# SAXO4 (Stabilizer of axonemal microtubules 4) in Homo sapiens

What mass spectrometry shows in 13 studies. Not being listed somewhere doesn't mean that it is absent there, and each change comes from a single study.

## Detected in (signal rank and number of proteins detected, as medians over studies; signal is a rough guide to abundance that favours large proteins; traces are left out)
- bronchoalveolar lavage fluid | #840 of 4600 (1 study)
- sperm | #960 of 4000 (7 studies, 390 to 2800)
- lung airway cells | #700 of 1500 (1 study)
- small airway | #940 of 2600 (1 study)
- nasal epithelium ALI culture | #2300 of 4300 (1 study)
- nasal epithelium ALI culture (Homo sapiens with Severe acute respiratory syndrome coronavirus 2) | #2400 of 4300 (1 study)
- honeycomb cyst airway | #2300 of 3500 (1 study)

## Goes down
- airway cells laser-microdissected from human lung tissue sections | fibrotic honeycomb airways vs non-fibrotic control airways | 2.9-fold (n=6)

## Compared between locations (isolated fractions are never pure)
- laser-microdissected epithelial cells from human fallopian tube lesions and high-grade serous carcinoma | FOXJ1-positive vs FOXJ1-negative epithelium | 2.2-fold higher (n=25)

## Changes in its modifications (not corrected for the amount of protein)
- S120 phosphorylation (Q7Z5V6): human OVCAR5 ovarian cancer cells | cisplatin for 24 h vs untreated, V5 control cells | 5.7-fold lower (n=4)